**PCNP (PEST proteolytic signal-containing nuclear protein), Bos taurus [Q32PF3]**

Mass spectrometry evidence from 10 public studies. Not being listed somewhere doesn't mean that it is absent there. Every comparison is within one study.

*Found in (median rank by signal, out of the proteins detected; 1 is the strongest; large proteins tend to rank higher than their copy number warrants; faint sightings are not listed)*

  MDBK cells (Bos taurus with Caprine alphaherpesvirus 1) [#660 of 3100 (1 study)]
  MDBK cells [#660 of 3100 (1 study)]
  myoblasts [#890 of 4800 (1 study)]
  testis [#1200 of 4400 (1 study)]
  cumulus cells [#1200 of 2100 (1 study)]
  kidney [#1900 of 5200 (1 study)]
  endometrial epithelial cells [#1100 of 1700 (1 study)]
  blastocyst [#1400 of 2300 (1 study)]
  anterior pituitary [#1900 of 3800 (1 study)]
  arcuate nucleus [#2200 of 4300 (1 study)]
  rumen epithelium [#2000 of 3000 (1 study)]

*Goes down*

  primary bovine myoblast lines derived from skeletal muscle and expanded in culture | conventional differentiation medium vs undifferentiated myoblasts in myoblast medium | 1.9-fold (n=2)